Title: GLYMA_20G051900 (L-ascorbate oxidase), Glycine max

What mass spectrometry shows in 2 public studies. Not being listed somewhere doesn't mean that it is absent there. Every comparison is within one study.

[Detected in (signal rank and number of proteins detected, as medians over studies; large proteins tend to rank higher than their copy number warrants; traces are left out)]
radicle  #540 of 3100 (1 study)
root  #3000 of 5500 (1 study)

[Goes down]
50 mM CaCl2 vs water, in radicles of germinating soybean seeds: 2.2x (n=3)